## Host proteome of mouse MIN6 insulinoma cells after exposure to adipocyte extracellular vesicles from obese mice (ultracentrifugation-isolated)

Mouse MIN6 β-cells were grown in medium with heavy-isotope arginine and lysine until nearly all of their proteins carried the label. They were then exposed for 6 h to unlabelled extracellular vesicles released by adipocytes of diet-induced obese mice, or to a PBS vehicle. Only heavy-labelled proteins are compared, so the comparison reflects the cells' own proteins and not proteins delivered by the vesicles. The vesicles were isolated from epididymal fat by differential ultracentrifugation.

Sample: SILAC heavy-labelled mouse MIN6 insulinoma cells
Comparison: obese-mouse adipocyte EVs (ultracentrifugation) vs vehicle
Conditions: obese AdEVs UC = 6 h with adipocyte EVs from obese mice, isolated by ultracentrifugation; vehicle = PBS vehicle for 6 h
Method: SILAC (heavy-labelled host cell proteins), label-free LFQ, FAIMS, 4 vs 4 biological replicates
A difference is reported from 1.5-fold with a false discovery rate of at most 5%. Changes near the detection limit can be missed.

Of 2771 proteins compared, 112 were higher and 66 lower in “obese AdEVs UC” than in “vehicle”.

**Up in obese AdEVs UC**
Symbol,Accession,Protein name,Fold
Cks2,P56390,Cyclin-dependent kinases regulatory subunit 2,2.6×
Mt1,P02802,Metallothionein-1,2.6×
Sord,Q64442,Sorbitol dehydrogenase,2.5×
Pebp1,P70296,Phosphatidylethanolamine-binding protein 1,2.4×
Gstm5,P48774,Glutathione S-transferase Mu 5,2.2×
Stmn1,P54227,Stathmin,2.2×
Eif5a/Eif5a2,P63242,Eukaryotic translation initiation factor 5A-1,2.2×
Akr1a1,Q9JII6,Aldo-keto reductase family 1 member A1,2.1×
Tbca,P48428,Tubulin-specific chaperone A,2.1×
Arpin,Q9D0A3,Arpin,2×
Glo1,Q9CPU0,Lactoylglutathione lyase,2×
Ywhag,P61982,14-3-3 protein gamma,2×
Pitpna,P53810,Phosphatidylinositol transfer protein alpha isoform,2×
Bag3,Q9JLV1,BAG family molecular chaperone regulator 3,2×
Fkbp1a,P26883,Peptidyl-prolyl cis-trans isomerase FKBP1A,2×
Syne1,Q6ZWR6,Nesprin-1,1.9×
Ythdf3,Q8BYK6,YTH domain-containing family protein 3,1.9×
Nr4a2,Q06219,Nuclear receptor subfamily 4 group A member 2,1.9×
Ywhaq,P68254,14-3-3 protein theta,1.9×
Cap1,P40124,Adenylyl cyclase-associated protein 1,1.9×
Ubqln2,Q9QZM0,Ubiquilin-2,1.8×
Fubp1,Q91WJ8,Far upstream element-binding protein 1,1.8×
Arfgap1,Q9EPJ9,ADP-ribosylation factor GTPase-activating protein 1,1.8×
Dstn,Q9R0P5,Destrin,1.8×
Enah,Q03173,Protein enabled homolog,1.8×
Eif1/Eif1b,P48024,Eukaryotic translation initiation factor 1,1.8×
Ddt,O35215,D-dopachrome decarboxylase,1.8×
Tpd52,Q62393,Tumor protein D52,1.8×
Tagln2,Q9WVA4,Transgelin-2,1.8×
Nbea,Q9EPN1,Neurobeachin,1.8×
Scfd1,Q8BRF7,Sec1 family domain-containing protein 1,1.8×
Ptpn23,Q6PB44,Tyrosine-protein phosphatase non-receptor type 23,1.8×
Arhgdia,Q99PT1,Rho GDP-dissociation inhibitor 1,1.8×
Me1,P06801,NADP-dependent malic enzyme,1.8×
Pgm3,Q9CYR6,Phosphoacetylglucosamine mutase,1.7×
Cryz,P47199,Quinone oxidoreductase,1.7×
Mvp,Q9EQK5,Major vault protein,1.7×
Psph,Q99LS3,Phosphoserine phosphatase,1.7×
Pdlim5,Q8CI51,PDZ and LIM domain protein 5,1.7×
Ppp3cb,P48453,Serine/threonine-protein phosphatase 2B catalytic subunit beta isoform,1.7×
Maged1,Q9QYH6,Melanoma-associated antigen D1,1.7×
Taf15,Q8BQ46,"TAF15 RNA polymerase II, TATA box binding protein (TBP)-associated factor",1.7×
Psmb3,Q9R1P1,Proteasome subunit beta type-3,1.7×
Acat2,Q8CAY6,"Acetyl-CoA acetyltransferase, cytosolic",1.7×
Pspc1,Q8R326,Paraspeckle component 1,1.7×
Hars1,Q61035,"Histidine--tRNA ligase, cytoplasmic",1.7×
Ptpn11,P35235,Tyrosine-protein phosphatase non-receptor type 11,1.7×
Lactb2,Q99KR3,Endoribonuclease LACTB2,1.7×
Skp1,Q9WTX5,S-phase kinase-associated protein 1,1.7×
Pfdn1,Q9CWM4,Prefoldin subunit 1,1.7×
Nploc4,P60670,Nuclear protein localization protein 4 homolog,1.7×
Ube2m,P61082,NEDD8-conjugating enzyme Ubc12,1.7×
Vta1,Q9CR26,Vacuolar protein sorting-associated protein VTA1 homolog,1.7×
Stxbp2,Q64324,Syntaxin-binding protein 2,1.7×
Ide,Q9JHR7,Insulin-degrading enzyme,1.7×
Zpr1,Q62384,Zinc finger protein ZPR1,1.7×
Adsl,P54822,Adenylosuccinate lyase,1.7×
Ywhab,Q9CQV8,14-3-3 protein beta/alpha,1.7×
Eipr1,Q8K0G5,EARP and GARP complex-interacting protein 1,1.7×
Ywhah,P68510,14-3-3 protein eta,1.7×
Ppp1r8,Q8R3G1,Nuclear inhibitor of protein phosphatase 1,1.6×
Dut,Q9CQ43,Deoxyuridine 5'-triphosphate nucleotidohydrolase,1.6×
Vcl,Q64727,Vinculin,1.6×
Hdhd2,Q3UGR5,Haloacid dehalogenase-like hydrolase domain-containing protein 2,1.6×
Fdps,Q920E5,Farnesyl pyrophosphate synthase,1.6×
Stxbp1,O08599,Syntaxin-binding protein 1,1.6×
Tollip,Q9QZ06,Toll-interacting protein,1.6×
Pnp,P23492,Purine nucleoside phosphorylase,1.6×
As3mt,Q91WU5,Arsenite methyltransferase,1.6×
Pls3,Q99K51,Plastin-3,1.6×
Isyna1,Q9JHU9,Inositol-3-phosphate synthase 1,1.6×
Tial1,P70318,Nucleolysin TIAR,1.6×
Nisch,Q80TM9,Nischarin,1.6×
Adss2,P46664,Adenylosuccinate synthetase isozyme 2,1.6×
Hgs,Q99LI8,Hepatocyte growth factor-regulated tyrosine kinase substrate,1.6×
Asl,Q91YI0,Argininosuccinate lyase,1.6×
Prdx6,O08709,Peroxiredoxin-6,1.6×
Plaa,P27612,Phospholipase A-2-activating protein,1.6×
Mapre1,Q61166,Microtubule-associated protein RP/EB family member 1,1.6×
Got1,P05201,"Aspartate aminotransferase, cytoplasmic",1.6×
Ppp5c,Q60676,Serine/threonine-protein phosphatase 5,1.6×
Dazap1,Q9JII5,DAZ-associated protein 1,1.6×
Park7,Q99LX0,Parkinson disease protein 7 homolog,1.6×
Nup153,E9Q3G8,Nuclear pore complex protein Nup153,1.6×
Yy1/Yy2,Q00899,Transcriptional repressor protein YY1,1.6×
Kars1,Q99MN1,Lysine--tRNA ligase,1.6×
Grhpr,Q91Z53,Glyoxylate reductase/hydroxypyruvate reductase,1.5×
Gdi1,P50396,Rab GDP dissociation inhibitor alpha,1.5×
Xpnpep1,Q6P1B1,Xaa-Pro aminopeptidase 1,1.5×
Mdh1,P14152,"Malate dehydrogenase, cytoplasmic",1.5×
Ezr,P26040,Ezrin,1.5×
Pgd,Q9DCD0,"6-phosphogluconate dehydrogenase, decarboxylating",1.5×
Apip,Q9WVQ5,Methylthioribulose-1-phosphate dehydratase,1.5×
Thop1,Q8C1A5,Thimet oligopeptidase,1.5×
Fhl1,P97447,Four and a half LIM domains protein 1,1.5×
Bag6,Q9Z1R2,Large proline-rich protein BAG6,1.5×
Blvrb,Q923D2,Flavin reductase (NADPH),1.5×
Otub1,Q7TQI3,Ubiquitin thioesterase OTUB1,1.5×
Bola1,Q9D8S9,BolA-like protein 1,1.5×
Nampt,Q99KQ4,Nicotinamide phosphoribosyltransferase,1.5×
Dpp3,Q99KK7,Dipeptidyl peptidase 3,1.5×
Fkbp4,P30416,Peptidyl-prolyl cis-trans isomerase FKBP4,1.5×
Gpi,P06745,Glucose-6-phosphate isomerase,1.5×
Rbm3,O89086,RNA-binding protein 3,1.5×
Pura,P42669,Transcriptional activator protein Pur-alpha,1.5×
Rps28,P62858,Small ribosomal subunit protein eS28,1.5×
Pdx1,P52946,Pancreas/duodenum homeobox protein 1,1.5×
Arfip1,G5E8V9,Arfaptin-1,1.5×
Eno2,P17183,Gamma-enolase,1.5×
Aip,O08915,AH receptor-interacting protein,1.5×
Gmppb,Q8BTZ7,Mannose-1-phosphate guanylyltransferase catalytic subunit beta,1.5×
Pfn1,P62962,Profilin-1,1.5×

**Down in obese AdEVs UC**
Gene,Accession,Protein name,Fold
Gpc4,P51655,Glypican-4,3.7×
Tefm,Q5SSK3,"Transcription elongation factor, mitochondrial",2.5×
Dnajc3,Q91YW3,DnaJ homolog subfamily C member 3,2.1×
Ogfod3,Q9D136,2-oxoglutarate and iron-dependent oxygenase domain-containing protein 3,1.9×
Tmed7,D3YZZ5,Transmembrane emp24 domain-containing protein 7,1.9×
Gramd2b,Q6PEM6,GRAM domain-containing protein 2B,1.9×
Sfxn1,Q99JR1,Sideroflexin-1,1.9×
Atp5me,Q06185,"ATP synthase F(0) complex subunit e, mitochondrial",1.9×
Clcc1,Q99LI2,Chloride channel CLIC-like protein 1,1.9×
Nsdhl,Q9R1J0,"Sterol-4-alpha-carboxylate 3-dehydrogenase, decarboxylating",1.9×
Gdpd1,Q9CRY7,Lysophospholipase D GDPD1,1.9×
Mrps24,Q9CQV5,Small ribosomal subunit protein uS3m,1.8×
Ptms,Q9D0J8,Parathymosin,1.8×
Rps16,P14131,Small ribosomal subunit protein uS9,1.8×
Rpl27,P61358,Large ribosomal subunit protein eL27,1.8×
Atp5f1c,Q91VR2,"ATP synthase F(1) complex subunit gamma, mitochondrial",1.8×
Bpnt2,Q80V26,"Golgi-resident adenosine 3',5'-bisphosphate 3'-phosphatase",1.8×
Lrrc59,Q922Q8,Leucine-rich repeat-containing protein 59,1.8×
Clpx,Q9JHS4,"ATP-dependent clpX-like chaperone, mitochondrial",1.7×
Cisd2,Q9CQB5,CDGSH iron-sulfur domain-containing protein 2,1.7×
Vma21,Q78T54,Vacuolar ATPase assembly integral membrane protein Vma21,1.7×
Nnt,Q61941,"NAD(P) transhydrogenase, mitochondrial",1.7×
Cyb5b,Q9CQX2,Cytochrome b5 type B,1.7×
Rpl18,P35980,Large ribosomal subunit protein eL18,1.7×
Spcs2,Q9CYN2,Signal peptidase complex subunit 2,1.7×
Rps2,P25444,Small ribosomal subunit protein uS5,1.7×
Atp5f1b,P56480,"ATP synthase F(1) complex catalytic subunit beta, mitochondrial",1.7×
Hspe1,Q64433,"10 kDa heat shock protein, mitochondrial",1.7×
Maob,Q8BW75,Amine oxidase [flavin-containing] B,1.7×
H1-3,P43277,Histone H1.3,1.7×
Mtco2,P00405,Cytochrome c oxidase subunit 2,1.7×
Tomm40,Q9QYA2,Mitochondrial import receptor subunit TOM40 homolog,1.7×
Agk,Q9ESW4,"Acylglycerol kinase, mitochondrial",1.7×
Tapt1,Q4VBD2,Transmembrane anterior posterior transformation protein 1,1.6×
Itgb5,O70309,Integrin beta-5,1.6×
Ptcd3,Q14C51,Small ribosomal subunit protein mS39,1.6×
Pccb,Q99MN9,"Propionyl-CoA carboxylase beta chain, mitochondrial",1.6×
Apmap,Q9D7N9,Adipocyte plasma membrane-associated protein,1.6×
Slc25a12,Q8BH59,"Electrogenic aspartate/glutamate antiporter SLC25A12, mitochondrial",1.6×
Fam20c,Q5MJS3,Extracellular serine/threonine protein kinase FAM20C,1.6×
Bmp1,P98063,Bone morphogenetic protein 1,1.6×
Qsox1,Q8BND5,Sulfhydryl oxidase 1,1.6×
Ddost,O54734,Dolichyl-diphosphooligosaccharide--protein glycosyltransferase 48 kDa subunit,1.6×
Csnk2b,P67871,Casein kinase II subunit beta,1.6×
Ssr4,Q62186,Translocon-associated protein subunit delta,1.6×
Ncln,Q8VCM8,BOS complex subunit NCLN,1.6×
Slc3a2,P10852,Amino acid transporter heavy chain SLC3A2,1.6×
Slc25a5,P51881,ADP/ATP translocase 2,1.6×
Slc25a3,Q8VEM8,Solute carrier family 25 member 3,1.6×
Hars2,Q99KK9,"Histidine--tRNA ligase, mitochondrial",1.6×
Hyou1,Q9JKR6,Hypoxia up-regulated protein 1,1.6×
Rpl32,P62911,Large ribosomal subunit protein eL32,1.5×
Scarb2,O35114,Lysosome membrane protein 2,1.5×
Pmvk,Q9D1G2,Phosphomevalonate kinase,1.5×
Nbas,E9Q411,Neuroblastoma amplified sequence,1.5×
Hspa5,P20029,Endoplasmic reticulum chaperone BiP,1.5×
Ascc1,Q9D8Z1,Activating signal cointegrator 1 complex subunit 1,1.5×
Atp2a3,Q64518,Sarcoplasmic/endoplasmic reticulum calcium ATPase 3,1.5×
Ociad1,Q9CRD0,OCIA domain-containing protein 1,1.5×
Ndufs4,Q9CXZ1,"NADH dehydrogenase [ubiquinone] iron-sulfur protein 4, mitochondrial",1.5×
Ncstn,P57716,Nicastrin,1.5×
Tmed10,Q9D1D4,Transmembrane emp24 domain-containing protein 10,1.5×
Gns,Q8BFR4,N-acetylglucosamine-6-sulfatase,1.5×
Anxa6,P14824,Annexin A6,1.5×
Dlst,Q9D2G2,"Dihydrolipoyllysine-residue succinyltransferase component of 2-oxoglutarate dehydrogenase complex, mitochondrial",1.5×
Nucb2,P81117,Nucleobindin-2,1.5×

Proteins that rise are mostly small cytosolic ones, such as stathmin, 14-3-3 gamma and theta, Pebp1 and metallothionein-1, and Pdx1 rises modestly. Proteins that fall include several mitochondrial ATP synthase subunits, cytosolic ribosomal proteins and ER translocon components. A similar shift is seen with vesicles from lean mice, so it reflects vesicle exposure in general rather than obesity.